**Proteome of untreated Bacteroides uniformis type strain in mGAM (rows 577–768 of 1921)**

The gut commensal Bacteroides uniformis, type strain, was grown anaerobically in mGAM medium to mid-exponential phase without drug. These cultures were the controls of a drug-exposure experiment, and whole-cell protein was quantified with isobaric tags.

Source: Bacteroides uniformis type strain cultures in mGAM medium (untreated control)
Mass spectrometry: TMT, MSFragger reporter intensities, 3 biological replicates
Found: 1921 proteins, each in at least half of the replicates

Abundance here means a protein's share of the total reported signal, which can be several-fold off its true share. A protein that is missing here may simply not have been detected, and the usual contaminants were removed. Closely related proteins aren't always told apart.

Stress responsive A/B barrel domain protein (BACUNI_04623) [A7VAJ2]: 0.027%; N-succinylornithine carbamoyltransferase (argF') [A7UYS6]: 0.027%; Spermidine/putrescine import ATP-binding protein PotA (potA) [A7V3N2]: 0.027%; AMP-binding enzyme (BACUNI_03365) [A7V702]: 0.027%; Biotin-requiring enzyme (BACUNI_02910) [A7V5Q0]: 0.027%; ABC transporter, ATP-binding protein (BACUNI_04257) [A7V9I2]: 0.027%; AICARFT/IMPCHase bienzyme (BACUNI_03652) [A7V7T7]: 0.027%; Lipoprotein (BACUNI_04715) [A7VAT3]: 0.027%; 3-isopropylmalate dehydratase large subunit (leuC) [A7V0M5]: 0.027%; Oxidoreductase, short chain dehydrogenase/reductase family protein (BACUNI_01039) [A7V0F4]: 0.027%; 3-deoxy-manno-octulosonate cytidylyltransferase (kdsB) [A7V573]: 0.027%; Aminotransferase (BACUNI_03266) [A7V6Q3]: 0.026%; Glutamate--ammonia ligase, catalytic domain protein (glnA) [A7VAT8]: 0.026%; Translocation/assembly module TamB (BACUNI_02430) [A7V4C8]: 0.026%; AMP-binding enzyme (BACUNI_04029) [A7V8V8]: 0.026%; D-alanine--D-alanine ligase (ddl) [A7UYT0]: 0.025%; Hsp20/alpha crystallin family protein (BACUNI_01935) [A7V2Z3]: 0.025%; UDP-N-acetylmuramate--L-alanine ligase (murC) [A7V8F3]: 0.025%.
Redoxin family protein (BACUNI_04458) [A7VA31]: 0.025%; Pseudouridine synthase (BACUNI_02323) [A7V424]: 0.025%; Nitroreductase family protein (BACUNI_02210) [A7V3R1]: 0.025%; DUF3078 domain-containing protein (BACUNI_02775) [A7V5B6]: 0.025%; MaoC-like protein (BACUNI_01288) [A7V150]: 0.025%; Transglycosylase SLT domain protein (BACUNI_03669) [A7V7V3]: 0.025%; DUF2961 domain-containing protein (BACUNI_01157) [A7V0S1]: 0.025%; Cytokinin riboside 5'-monophosphate phosphoribohydrolase (BACUNI_04212) [A7V9D8]: 0.025%; Glycosyl hydrolase family 3 N-terminal domain protein (BACUNI_03824) [A7V8A6]: 0.025%; AMP-binding enzyme (BACUNI_03846) [A7V8C8]: 0.025%; Tetratricopeptide repeat protein (BACUNI_02052) [A7V3A8]: 0.025%; Cytidylate kinase (cmk) [A7V275]: 0.025%; Efflux transporter, RND family, MFP subunit (BACUNI_00404) [A7UYN2]: 0.024%; TonB-linked outer membrane protein, SusC/RagA family (BACUNI_00053) [A7UXN5]: 0.024%; Transcriptional regulator, AsnC family (BACUNI_01651) [A7V262]: 0.024%; Transporter, small conductance mechanosensitive ion channel MscS family protein (BACUNI_02371) [A7V469]: 0.024%; Zinc metalloprotease (BACUNI_01584) [A7V1Z6]: 0.024%; Pyridine nucleotide-disulfide oxidoreductase (BACUNI_04318) [A7V9P3]: 0.024%.
Adenine phosphoribosyltransferase (apt) [A7V0L1]: 0.024%; Alkyl hydroperoxide reductase C (ahpC) [A7V0H5]: 0.024%; Ribosome maturation factor RimP (rimP) [A7UYA1]: 0.024%; PhoH family protein (BACUNI_04370) [A7V9U4]: 0.024%; DnaJ domain protein (BACUNI_01141) [A7V0Q5]: 0.024%; 3-isopropylmalate dehydrogenase (leuB) [A7V0M9]: 0.023%; DNA mismatch repair protein MutL (mutL) [A7V613]: 0.023%; L-aspartate oxidase (nadB) [A7UYW2]: 0.023%; Thioredoxin reductase (trxB) [A7VAU0]: 0.023%; histidine kinase (BACUNI_03940) [A7V8M1]: 0.023%; Formate--tetrahydrofolate ligase (fhs) [A7V586]: 0.023%; Glutaminase (glsA) [A7V9K6]: 0.023%; purine-nucleoside phosphorylase (BACUNI_02481) [A7V4H4]: 0.023%; UDP-N-acetylglucosamine 1-carboxyvinyltransferase (murA) [A7V1Z1]: 0.023%; Arabinogalactan endo-beta-1,4-galactanase (BACUNI_01204) [A7V0W8]: 0.023%; cysteine desulfurase (sufS) [A7UYA8]: 0.023%; UPF0145 protein BACUNI_00280 (BACUNI_00280) [A7UYA9]: 0.023%; Na(+)-translocating NADH-quinone reductase subunit E (nqrE) [A7V409]: 0.023%.
Putative esterase (BACUNI_00920) [A7V035]: 0.023%; SusD family protein (BACUNI_01598) [A7V209]: 0.023%; UDP-N-acetylglucosamine 2-epimerase (BACUNI_02568) [A7V4R0]: 0.023%; Glycosyltransferase family 36 (BACUNI_00385) [A7UYL3]: 0.023%; Phosphoribulokinase/uridine kinase family protein (BACUNI_03943) [A7V8M4]: 0.023%; Porin subfamily (BACUNI_04448) [A7VA22]: 0.023%; Glucose-1-phosphate thymidylyltransferase (rfbA) [A7V229]: 0.023%; Peptidase, M28 family (BACUNI_03920) [A7V8K1]: 0.022%; GDP-L-fucose synthase (fcl) [A7V3K5]: 0.022%; Putative auto-transporter adhesin head GIN domain-containing protein (BACUNI_00932) [A7V047]: 0.022%; TonB-linked outer membrane protein, SusC/RagA family (BACUNI_01431) [A7V1J3]: 0.022%; Glycosyltransferase, group 2 family protein (BACUNI_00255) [A7UY84]: 0.022%; DNA polymerase I (polA) [A7V0L7]: 0.022%; Efflux ABC transporter, permease protein (BACUNI_04256) [A7V9I1]: 0.022%; Beta-galactosidase (BACUNI_02946) [A7V5T6]: 0.022%; Uncharacterized protein (BACUNI_01398) [A7V1G0]: 0.022%; DNA topoisomerase (ATP-hydrolyzing) (BACUNI_03813) [A7V897]: 0.022%; HMGL-like protein (BACUNI_02297) [A7V3Z8]: 0.022%.
AAA+ ATPase domain-containing protein (BACUNI_00728) [A7UZK0]: 0.022%; DUF3078 domain-containing protein (BACUNI_00998) [A7V0B3]: 0.021%; Pyruvate phosphate dikinase, PEP/pyruvate binding domain protein (BACUNI_01614) [A7V225]: 0.021%; SusD family protein (BACUNI_03596) [A7V7N1]: 0.021%; 3-keto-disaccharide hydrolase domain-containing protein (BACUNI_00951) [A7V066]: 0.021%; Alcohol dehydrogenase, iron-dependent (BACUNI_01445) [A7V1K7]: 0.021%; Nucleoside phosphorylase domain-containing protein (BACUNI_01505) [A7V1R6]: 0.021%; DUF4251 domain-containing protein (BACUNI_01328) [A7V190]: 0.021%; DUF4301 domain-containing protein (BACUNI_01969) [A7V327]: 0.021%; Transcription elongation factor GreA (greA) [A7UYC2]: 0.021%; LPS-assembly protein LptD central domain-containing protein (BACUNI_01718) [A7V2C6]: 0.021%; N-acetyltransferase (BACUNI_04136) [A7V963]: 0.021%; Tetratricopeptide repeat protein (BACUNI_03852) [A7V8D4]: 0.021%; ATPase family associated with various cellular activities (AAA) (BACUNI_04415) [A7V9Y8]: 0.021%; TonB-linked outer membrane protein, SusC/RagA family (BACUNI_02079) [A7V3D4]: 0.021%; Efflux transporter, outer membrane factor lipoprotein, NodT family (BACUNI_01395) [A7V1F7]: 0.021%; Glycosyl hydrolase family 32 (BACUNI_01156) [A7V0S0]: 0.021%; Tetratricopeptide repeat protein (BACUNI_01222) [A7V0Y6]: 0.021%.
TonB-dependent receptor (BACUNI_03833) [A7V8B5]: 0.021%; Two component regulator three Y domain-containing protein (BACUNI_03974) [A7V8Q5]: 0.021%; beta-galactosidase (BACUNI_03913) [A7V8J4]: 0.021%; L-arabinose isomerase (araA) [A7V1C3]: 0.02%; Dihydrodipicolinate reductase (dapB) [A7V0E9]: 0.02%; O-Glycosyl hydrolase family 30 (BACUNI_04500) [A7VA72]: 0.02%; Phenylacetate-coenzyme A ligase (BACUNI_00570) [A7UZ43]: 0.02%; TonB-dependent receptor (BACUNI_02876) [A7V5L5]: 0.02%; Putative glycogen debranching enzyme, archaeal type (BACUNI_03402) [A7V739]: 0.02%; TonB-linked outer membrane protein, SusC/RagA family (BACUNI_03894) [A7V8H5]: 0.02%; UDP-N-acetylglucosamine 2-epimerase (BACUNI_02559) [A7V4Q1]: 0.02%; tRNA threonylcarbamoyladenosine biosynthesis protein TsaE (BACUNI_03735) [A7V818]: 0.02%; DUF4965 domain-containing protein (BACUNI_03095) [A7V682]: 0.02%; Oxidoreductase, short chain dehydrogenase/reductase family protein (BACUNI_04203) [A7V9D0]: 0.02%; Glycoside hydrolase family 97 protein (BACUNI_01594) [A7V205]: 0.02%; Transporter (BACUNI_01926) [A7V2Y4]: 0.02%; ATP synthase subunit c (atpE) [A7V5A1]: 0.02%; Biopolymer transporter ExbD (BACUNI_01656) [A7V267]: 0.02%.
Glycosyl hydrolase family 32 (BACUNI_01158) [A7V0S2]: 0.02%; Sigma-54 interaction domain protein (BACUNI_02436) [A7V4D4]: 0.02%; Efflux transporter, RND family, MFP subunit (BACUNI_00508) [A7UYY2]: 0.019%; Pyridine nucleotide-disulfide oxidoreductase (BACUNI_00674) [A7UZE6]: 0.019%; Glycosyl hydrolase family 38 C-terminal domain protein (BACUNI_00191) [A7UY20]: 0.019%; Sigma-70 region 2 (BACUNI_03857) [A7V8D9]: 0.019%; Outer membrane efflux protein (BACUNI_00762) [A7UZN1]: 0.019%; DNA protection during starvation protein (dps) [A7V0H2]: 0.019%; CobN/magnesium chelatase domain protein (BACUNI_02917) [A7V5Q7]: 0.019%; V-type ATP synthase subunit I (BACUNI_01809) [A7V2L7]: 0.019%; Agmatine deiminase family protein (BACUNI_02027) [A7V383]: 0.019%; Uncharacterized protein (BACUNI_03479) [A7V7B4]: 0.019%; CobW/P47K family protein (BACUNI_01572) [A7V1Y3]: 0.019%; 5'-nucleotidase SurE (surE) [A7V7U6]: 0.019%; Peptidase, S41 family (BACUNI_01324) [A7V186]: 0.019%; UDP-3-O-acylglucosamine N-acyltransferase (lpxD) [A7V7B1]: 0.019%; DNA topoisomerase (BACUNI_01692) [A7V2A2]: 0.018%; 6-phosphogluconolactonase (pgl) [A7V3L2]: 0.018%.
SsrA-binding protein (smpB) [A7VAJ6]: 0.018%; 2-dehydropantoate 2-reductase (BACUNI_00206) [A7UY35]: 0.018%; Chaperone protein DnaJ (dnaJ) [A7V3E0]: 0.018%; Efflux ABC transporter, permease protein (BACUNI_04253) [A7V9H8]: 0.018%; DUF1735 domain-containing protein (BACUNI_02641) [A7V4Y3]: 0.018%; NAD dependent epimerase/dehydratase family protein (BACUNI_02269) [A7V3X0]: 0.018%; Putative V-type ATPase, D subunit (BACUNI_01808) [A7V2L6]: 0.018%; 1-deoxy-D-xylulose 5-phosphate reductoisomerase (dxr) [A7V1Z4]: 0.018%; Sigma-54 interaction domain protein (BACUNI_04680) [A7VAP8]: 0.018%; DUF1573 domain-containing protein (BACUNI_02943) [A7V5T3]: 0.018%; Glycoamylase-like domain-containing protein (BACUNI_03832) [A7V8B4]: 0.018%; Endonuclease/exonuclease/phosphatase family protein (BACUNI_04001) [A7V8T1]: 0.018%; SusD/RagB family nutrient-binding outer membrane lipoprotein (BACUNI_04028) [A7V8V7]: 0.018%; Glycosyltransferase, group 2 family protein (BACUNI_01494) [A7V1Q5]: 0.018%; Peptidase, M24 family (BACUNI_03945) [A7V8M6]: 0.018%; Ribosomal protein S12 methylthiotransferase RimO (rimO) [A7V339]: 0.018%; GTP cyclohydrolase 1 type 2 homolog (BACUNI_02020) [A7V376]: 0.018%; prephenate dehydratase (BACUNI_03267) [A7V6Q4]: 0.018%.
Peptidase, S41 family (BACUNI_03746) [A7V829]: 0.018%; Organic solvent tolerance-like N-terminal domain-containing protein (BACUNI_03022) [A7V611]: 0.018%; TrkA C-terminal domain protein (BACUNI_02908) [A7V5P8]: 0.018%; tRNA N6-adenosine threonylcarbamoyltransferase (tsaD) [A7V333]: 0.017%; Sulfotransferase (BACUNI_01338) [A7V199]: 0.017%; Na/Pi-cotransporter II-like protein (BACUNI_03942) [A7V8M3]: 0.017%; UDP-N-acetylmuramoyl-tripeptide--D-alanyl-D-alanine ligase (murF) [A7UY55]: 0.017%; Glycosyl hydrolase family 2, sugar binding domain protein (BACUNI_04509) [A7VA81]: 0.017%; Bifunctional protein HldE (hldE) [A7V092]: 0.017%; histidine kinase (BACUNI_01181) [A7V0U5]: 0.017%; Methylenetetrahydrofolate reductase (metF) [A7V495]: 0.017%; Cobalamin biosynthesis protein (BACUNI_01820) [A7V2M9]: 0.017%; Aldose 1-epimerase (BACUNI_01353) [A7V1B5]: 0.017%; Glycoside hydrolase family 97 protein (BACUNI_00387) [A7UYL5]: 0.017%; Aminotransferase, class III (BACUNI_00428) [A7UYQ4]: 0.017%; Mannonate dehydratase (uxuA) [A7V0F5]: 0.017%; Beta-lactamase (BACUNI_00328) [A7UYF6]: 0.017%; tRNA (guanine-N(1)-)-methyltransferase (trmD) [A7V361]: 0.017%.
Pseudouridine synthase (BACUNI_00457) [A7UYT1]: 0.017%; Putative aspartate 4-decarboxylase (BACUNI_01454) [A7V1L6]: 0.017%; Porin family protein (BACUNI_01171) [A7V0T5]: 0.017%; Putative histidinol-phosphate transaminase (BACUNI_00983) [A7V098]: 0.017%; tRNA uridine 5-carboxymethylaminomethyl modification enzyme MnmG (mnmG) [A7V0L0]: 0.017%; Hydrolase, carbon-nitrogen family (BACUNI_00690) [A7UZG2]: 0.017%; Antioxidant, AhpC/TSA family (BACUNI_04590) [A7VAF9]: 0.017%; Polysaccharide deacetylase (BACUNI_04194) [A7V9C1]: 0.016%; 50S ribosomal protein L29 (rpmC) [A7UZS2]: 0.016%; DUF3332 domain-containing protein (BACUNI_00676) [A7UZE8]: 0.016%; Transcriptional regulator, MarR family (BACUNI_03357) [A7V6Z4]: 0.016%; UvrABC system protein B (uvrB) [A7UZ45]: 0.016%; Dihydroorotate dehydrogenase B (NAD(+)), electron transfer subunit (pyrK) [A7V363]: 0.016%; Putative alpha-1,2-mannosidase (BACUNI_03096) [A7V683]: 0.016%; ABC transporter, ATP-binding protein (BACUNI_02630) [A7V4X2]: 0.016%; Putative carbohydrate metabolism domain-containing protein (BACUNI_01336) [A7V198]: 0.016%; Methionyl-tRNA formyltransferase (fmt) [A7V6S8]: 0.016%; Sugar isomerase, KpsF/GutQ family (BACUNI_01049) [A7V0G4]: 0.016%.
Amidohydrolase family protein (BACUNI_01415) [A7V1H7]: 0.016%; Carboxypeptidase-like regulatory domain-containing protein (BACUNI_02289) [A7V3Z0]: 0.016%; YfhO family protein (BACUNI_04050) [A7V8X9]: 0.016%; NADPH-dependent 7-cyano-7-deazaguanine reductase (queF) [A7VA13]: 0.016%; Tetratricopeptide repeat protein (BACUNI_04695) [A7VAR3]: 0.016%; 4Fe-4S binding domain protein (BACUNI_00556) [A7UZ30]: 0.016%; Mucin-desulfating sulfatase (mdsC) [A7V0D1]: 0.016%; Replicative DNA helicase (dnaB) [A7V331]: 0.016%; Aspartate--ammonia ligase (asnA) [A7V2C4]: 0.016%; Glycine dehydrogenase (decarboxylating) (gcvP) [A7V3R7]: 0.016%; RRM domain-containing protein (BACUNI_01393) [A7V1F5]: 0.016%; HAD hydrolase, family IA, variant 3 (BACUNI_03594) [A7V7M9]: 0.016%.